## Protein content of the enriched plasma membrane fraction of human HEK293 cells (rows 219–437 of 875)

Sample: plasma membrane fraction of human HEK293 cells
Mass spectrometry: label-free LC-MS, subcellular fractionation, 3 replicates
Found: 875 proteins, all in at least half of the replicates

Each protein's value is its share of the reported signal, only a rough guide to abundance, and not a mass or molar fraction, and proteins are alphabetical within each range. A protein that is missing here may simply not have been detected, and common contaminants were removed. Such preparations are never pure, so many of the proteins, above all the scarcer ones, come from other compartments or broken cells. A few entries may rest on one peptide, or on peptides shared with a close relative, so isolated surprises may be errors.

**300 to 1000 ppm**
symbol	protein name	annotated in
ABCD3	ATP-binding cassette sub-family D member 3	peroxisome
ABCE1	ATP-binding cassette sub-family E member 1	cytoplasm and mitochondrion
ACAT1	Acetyl-CoA acetyltransferase, mitochondrial	mitochondrion
ACO2	Aconitate hydratase, mitochondrial	
ACP1	Low molecular weight phosphotyrosine protein phosphatase	cytoplasm
ACSL3	Fatty acid CoA ligase Acsl3	mitochondrion and peroxisome
ADAM10	Disintegrin and metalloproteinase domain-containing protein 10	cell membrane and Golgi
ADD2	Beta-adducin	cytoplasm and cytoskeleton
ADSL	Adenylosuccinate lyase	
AK2	Adenylate kinase 2, mitochondrial (AK 2) (EC 2.7.4.3) (ATP-AMP transphosphorylase 2) (ATP:AMP phosphotransferase) (Adenylate monophosphate kinase)	
ALCAM	CD166 antigen	cell membrane and cell projection
ALDH1A2	Retinal dehydrogenase 2	cytoplasm
ANK3	Ankyrin-3	cytoplasm and cytoskeleton
ANXA1	Annexin A1	nucleus and cytoplasm
ANXA11	Annexin A11	cytoplasm and melanosome
ANXA5	Annexin A5	
AP1B1	AP-1 complex subunit beta-1	Golgi and cytoplasmic vesicle
AP1G1	AP-1 complex subunit gamma-1	Golgi and cytoplasmic vesicle
AP2A2	AP-2 complex subunit alpha-2	cell membrane and membrane
AP3D1	AP-3 complex subunit delta-1	cytoplasm and Golgi
APEX1	DNA repair nuclease/redox regulator APEX1	nucleus and nucleolus
ARL2	ADP-ribosylation factor-like protein 2	mitochondrion and cytoplasm
ATP2A2	Sarcoplasmic/endoplasmic reticulum calcium ATPase 2	endoplasmic reticulum and sarcoplasmic reticulum membrane
ATP2B1	Plasma membrane calcium-transporting ATPase 1	cell membrane and basolateral cell membrane
ATP5F1C	ATP synthase F(1) complex subunit gamma, mitochondrial	mitochondrion
ATP5F1D	ATP synthase F(1) complex subunit delta, mitochondrial	mitochondrion
ATP5PD	ATP synthase peripheral stalk subunit d, mitochondrial	mitochondrion
ATP6V1A	V-type proton ATPase catalytic subunit A	cytoplasm and cytosol
B4DLN1	cDNA FLJ60124, highly similar to Mitochondrial dicarboxylate carrier	
BTF3	Transcription factor BTF3	cytoplasm and nucleus
C1QBP	Complement component 1 Q subcomponent-binding protein, mitochondrial	mitochondrion and nucleus
CA2	Carbonic anhydrase 2	cytoplasm and cell membrane
CAP1	Adenylyl cyclase-associated protein 1	cell membrane
CAPNS1	Calpain small subunit 1	
CARMIL1	F-actin-uncapping protein LRRC16A	cytoplasm and cytoskeleton
CCT3	T-complex protein 1 subunit gamma	cytoplasm
CDC37	Hsp90 co-chaperone Cdc37	cytoplasm
CDK5RAP3	CDK5 regulatory subunit-associated protein 3	endoplasmic reticulum and cytoplasm
CKAP4	Cytoskeleton-associated protein 4	endoplasmic reticulum and cell membrane
CPD	Carboxypeptidase D	cell membrane
CSE1L	Exportin-2	cytoplasm and nucleus
CSNK1A1	Casein kinase I isoform alpha	cytoplasm and cytoskeleton
CXADR	Coxsackievirus and adenovirus receptor	cell membrane and basolateral cell membrane
DDB1	DNA damage-binding protein 1	cytoplasm and nucleus
DIP2B	Disco-interacting protein 2 homolog B	cell projection and dendrite
DIP2C	Disco-interacting protein 2 homolog C	
DNAJA2	DnaJ homolog subfamily A member 2	membrane
DNAJB11	DnaJ homolog subfamily B member 11	endoplasmic reticulum
DOCK11	Dedicator of cytokinesis protein 11	
ECHS1	Enoyl-CoA hydratase, mitochondrial	mitochondrion
EEF1B2	Elongation factor 1-beta	
EFTUD2	116 kDa U5 small nuclear ribonucleoprotein component	nucleus
EIF2AK2	Interferon-induced, double-stranded RNA-activated protein kinase	cytoplasm and nucleus
EIF2S3	Eukaryotic translation initiation factor 2 subunit 3	cytoplasm and cytosol
EIF3A	Eukaryotic translation initiation factor 3 subunit A	cytoplasm
EIF3B	Eukaryotic translation initiation factor 3 subunit B	cytoplasm and stress granule
EIF4A3	Eukaryotic initiation factor 4A-III	nucleus and cytoplasm
EIF4H	Eukaryotic translation initiation factor 4H	cytoplasm and perinuclear region
ENAH	Protein enabled homolog	cytoplasm and cytoskeleton
EPHA7	Ephrin type-A receptor 7	cell membrane
EPS15L1	Epidermal growth factor receptor substrate 15-like 1	
ERBIN	Erbin	cell junction and hemidesmosome
ERO1A	ERO1-like protein alpha	endoplasmic reticulum and Golgi
ETFA	Electron transfer flavoprotein subunit alpha, mitochondrial	mitochondrion
EXOC3	Exocyst complex component 3	cytoplasm and perinuclear region
EXOC4	Exocyst complex component 4	midbody and midbody ring
F8W809	Thioredoxin reductase 1, cytoplasmic	
FARSA	Phenylalanine--tRNA ligase alpha subunit	cytoplasm
FARSB	Phenylalanine--tRNA ligase beta subunit	cytoplasm
FDPS	Farnesyl pyrophosphate synthase	cytoplasm
FDXR	NADPH:adrenodoxin oxidoreductase, mitochondrial (EC 1.18.1.6)	
FERMT2	Fermitin family homolog 2	cytoplasm and cell cortex
FKBP10	Peptidyl-prolyl cis-trans isomerase FKBP10	endoplasmic reticulum
FKBP3	Peptidyl-prolyl cis-trans isomerase FKBP3	nucleus
FUCA2	Plasma alpha-L-fucosidase	secreted
GART	Trifunctional purine biosynthetic protein adenosine-3	
GLA	Alpha-galactosidase A	lysosome
GLRX3	Glutaredoxin-3	cytoplasm and cytosol
HADH	Hydroxyacyl-coenzyme A dehydrogenase, mitochondrial	
HADHA	Trifunctional enzyme subunit alpha, mitochondrial	mitochondrion
HARS1	Histidine--tRNA ligase, cytoplasmic	cytoplasm
HDLBP	High density lipoprotein binding protein (Vigilin), isoform CRA_a (Vigilin)	
HNRNPA1	Heterogeneous nuclear ribonucleoprotein A1	nucleus and cytoplasm
HNRNPD	Heterogeneous nuclear ribonucleoprotein D0	nucleus and cytoplasm
HNRNPL	Heterogeneous nuclear ribonucleoprotein L	nucleus and nucleoplasm
HNRNPU	Heterogeneous nuclear ribonucleoprotein U	nucleus and chromosome
HPRT1	Hypoxanthine-guanine phosphoribosyltransferase	cytoplasm
HSP90AA1	Heat shock protein HSP 90-alpha	nucleus and cytoplasm
HSPA4L	Heat shock 70 kDa protein 4L	cytoplasm and nucleus
HSPA5	Endoplasmic reticulum chaperone BiP	endoplasmic reticulum and melanosome
HSPA9	Stress-70 protein, mitochondrial	mitochondrion and nucleus
HYOU1	Hypoxia up-regulated protein 1	endoplasmic reticulum
IGF2BP3	Insulin-like growth factor 2 mRNA-binding protein 3	nucleus and cytoplasm
IGF2R	Cation-independent mannose-6-phosphate receptor	Golgi and endosome membrane
ILF2	cDNA FLJ51660, highly similar to Interleukin enhancer-binding factor 2	
ILVBL	2-hydroxyacyl-CoA lyase 2	endoplasmic reticulum
IMMT	MICOS complex subunit MIC60	mitochondrion
IPO4	Importin-4	cytoplasm and nucleus
IQGAP2	Ras GTPase-activating-like protein IQGAP2	
KPNA2	Importin subunit alpha-1	cytoplasm and nucleus
KRT18	Keratin, type I cytoskeletal 18	nucleus and cytoplasm
LAMP1	Lysosome-associated membrane glycoprotein 1	lysosome and endosome membrane
LARS1	Leucine--tRNA ligase, cytoplasmic	cytoplasm
LCP1	Plastin-2	cytoplasm and cytoskeleton
LMAN2	Vesicular integral-membrane protein VIP36	endoplasmic reticulum and Golgi
LMNB1	Lamin-B1	nucleus
LPCAT1	Lysophosphatidylcholine acyltransferase 1	endoplasmic reticulum and Golgi
LRCH2	Leucine-rich repeat and calponin homology domain-containing protein 2	
LRPPRC	Leucine-rich PPR motif-containing protein, mitochondrial	mitochondrion and nucleus
MACF1	Microtubule-actin cross-linking factor 1, isoforms 1/2/3/5	
MAP1B	Microtubule-associated protein 1B	cytoplasm and cytoskeleton
MARS1	Methionine--tRNA ligase, cytoplasmic	cytoplasm and cytosol
MBLAC2	Acyl-coenzyme A thioesterase MBLAC2	endoplasmic reticulum and cell membrane
MDH1	Malate dehydrogenase, cytoplasmic	cytoplasm and cytosol
ME2	NAD-dependent malic enzyme, mitochondrial	mitochondrion
MIF	Macrophage migration inhibitory factor	secreted and cytoplasm
MMS19	MMS19 nucleotide excision repair protein homolog	nucleus and cytoplasm
MTX2	Metaxin-2	mitochondrion
NARS1	Asparagine--tRNA ligase, cytoplasmic	cytoplasm
NDUFA9	NADH dehydrogenase [ubiquinone] 1 alpha subcomplex subunit 9, mitochondrial	mitochondrion
NIBAN2	Protein Niban 2	cytoplasm and cytosol
NOMO3	Nodal modulator 3	
NPM1	Nucleophosmin	nucleus and nucleolus
NUDT5	ADP-sugar pyrophosphatase	nucleus
OLA1	Obg-like ATPase 1	
PARP1	Poly [ADP-ribose] polymerase 1	chromosome and nucleus
PCYOX1	Prenylcysteine oxidase 1	lysosome
PCYOX1L	Prenylcysteine oxidase 1-like	secreted
PDCD10	Programmed cell death protein 10	cytoplasm and Golgi
PDCD5	Programmed cell death protein 5	
PDCD6	Programmed cell death protein 6	endoplasmic reticulum and cytoplasmic vesicle
PFAS	Phosphoribosylformylglycinamidine synthase	cytoplasm
PFKP	ATP-dependent 6-phosphofructokinase, platelet type	cytoplasm
PGAM1	Phosphoglycerate mutase 1	
PGD	6-phosphogluconate dehydrogenase, decarboxylating	cytoplasm
PPA1	Inorganic pyrophosphatase	cytoplasm
PPID	Peptidyl-prolyl cis-trans isomerase D	cytoplasm and nucleus
PPIH	Peptidyl-prolyl cis-trans isomerase H	nucleus and cytoplasm
PPP1CB	Serine/threonine-protein phosphatase PP1-beta catalytic subunit	cytoplasm and nucleus
PRDX6	Peroxiredoxin-6	cytoplasm and lysosome
PRKAA1	5'-AMP-activated protein kinase catalytic subunit alpha-1	cytoplasm and nucleus
PRKAR1A	cAMP-dependent protein kinase type I-alpha regulatory subunit	cell membrane
PRMT1	Protein arginine N-methyltransferase 1	nucleus and nucleoplasm
PSMA5	Proteasome subunit alpha type-5	cytoplasm and nucleus
PSMA6	Proteasome subunit alpha type (EC 3.4.25.1)	
PSMD1	26S proteasome non-ATPase regulatory subunit 1	
PSMD8	26S proteasome non-ATPase regulatory subunit 8	
PSME2	Proteasome activator complex subunit 2	
RAB21	Ras-related protein Rab-21	endoplasmic reticulum and Golgi
RAB23	Ras-related protein Rab-23	cell membrane and cytoplasm
RANGAP1	Ran GTPase-activating protein 1	cytoplasm and nucleus
RARS1	Arginine--tRNA ligase, cytoplasmic	cytoplasm and cytosol
RFTN1	Raftlin	cell membrane and cytoplasm
RHOC	Rho-related GTP-binding protein RhoC	
RP2	Protein XRP2	cell membrane and cell projection
RPA1	Replication protein A 70 kDa DNA-binding subunit	nucleus and pml body
RPL10A	Large ribosomal subunit protein uL1	cytoplasm
RPL14	60S ribosomal protein L14	
RPL30	60S ribosomal protein L30	
RPL5	Large ribosomal subunit protein uL18	cytoplasm and nucleus
RPL7A	Large ribosomal subunit protein eL8	cytoplasm
RPS11	Small ribosomal subunit protein uS17	cytoplasm and nucleus
RPS3	Small ribosomal subunit protein uS3	cytoplasm and nucleus
RRM1	Ribonucleoside-diphosphate reductase large subunit	cytoplasm
RTCB	RNA-splicing ligase RtcB homolog	nucleus and cytoplasm
RTRAF	RNA transcription, translation and transport factor protein	nucleus and cytoplasm
SEC23A	Protein transport protein SEC23	
SEPTIN2	Septin-2	cytoplasm and cytoskeleton
SERPINH1	Serpin H1	endoplasmic reticulum
SF3B1	Splicing factor 3B subunit 1	nucleus
SHOC2	Leucine-rich repeat protein SHOC-2	cytoplasm and nucleus
SKIC2	Superkiller complex protein 2	nucleus and cytoplasm
SLC25A6	ADP/ATP translocase 3	mitochondrion and membrane
SLC4A7	Anion exchange protein	
SLC5A6	Sodium-dependent multivitamin transporter	cell membrane and apical cell membrane
SNRNP200	U5 small nuclear ribonucleoprotein 200 kDa helicase	nucleus
SNRPA1	U2 small nuclear ribonucleoprotein A'	nucleus
SNTB1	Beta-1-syntrophin	cell membrane and sarcolemma
SRP72	Signal recognition particle subunit SRP72	cytoplasm and endoplasmic reticulum
SSB	Lupus La protein	nucleus
SSR1	Translocon-associated protein subunit alpha	
ST13	Hsc70-interacting protein	cytoplasm
STIP1	Stress-induced-phosphoprotein 1	cytoplasm and nucleus
SURF4	Surfeit 4 (Surfeit locus protein 4)	
SYAP1	Synapse-associated protein 1	cytoplasm and perinuclear region
TBC1D10B	TBC1 domain family member 10B	cytoplasm and cell membrane
TIMM50	Mitochondrial import inner membrane translocase subunit TIM50	mitochondrion and nucleus
TRIP13	Pachytene checkpoint protein 2 homolog	
TUBB	Tubulin beta chain	cytoplasm and cytoskeleton
TUFM	Elongation factor Tu, mitochondrial	mitochondrion
UBE2L3	Ubiquitin-conjugating enzyme E2 L3	nucleus and cytoplasm
UBE2N	Ubiquitin-conjugating enzyme E2 N	nucleus and cytoplasm
UGGT1	UDP-glucose:glycoprotein glucosyltransferase 1	endoplasmic reticulum
ULBP1	UL16-binding protein 1	cell membrane and endoplasmic reticulum
UNC45A	Protein unc-45 homolog A	cytoplasm and perinuclear region
UPF1	Regulator of nonsense transcripts 1	cytoplasm and p-body
VARS1	Valine--tRNA ligase	
XPO1	Exportin-1	cytoplasm and nucleus
YARS1	Tyrosine--tRNA ligase, cytoplasmic	cytoplasm and nucleus
YES1	Tyrosine-protein kinase (EC 2.7.10.2)	
ZNF207	BUB3-interacting and GLEBS motif-containing protein ZNF207	

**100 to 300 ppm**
gene name	protein name	annotated in
A0A087WXU3	Extended synaptotagmin-2	
AHSA1	Activator of 90 kDa heat shock protein ATPase homolog 1	cytoplasm and cytosol
AKR1A1	Aldo-keto reductase family 1 member A1	cytoplasm and cytosol
CACYBP	Calcyclin-binding protein	nucleus and cytoplasm
CNOT1	CCR4-NOT transcription complex subunit 1	cytoplasm and p-body
ECPAS	Proteasome adapter and scaffold protein ECM29	endoplasmic reticulum and endosome
EPCAM	Epithelial cell adhesion molecule	
FKBP4	Peptidyl-prolyl cis-trans isomerase FKBP4	cytoplasm and cytosol
FMR1	Fragile X mental retardation 1 (Synaptic functional regulator FMR1)	
IDE	Insulin-degrading enzyme	cytoplasm and cytosol
LIN7C	Protein lin-7 homolog C	cell membrane and basolateral cell membrane
MCM3	DNA replication licensing factor MCM3	nucleus and chromosome
NCAPD2	Condensin complex subunit 1	nucleus and cytoplasm
NOP56	Nucleolar protein 56	nucleus and nucleolus
NUP62	Nuclear pore glycoprotein p62	
PPP2R2A	Serine/threonine-protein phosphatase 2A 55 kDa regulatory subunit B alpha isoform	
PTPN13	Tyrosine-protein phosphatase non-receptor type 13	cytoplasm and cytoskeleton
RANBP1	Ran-specific GTPase-activating protein	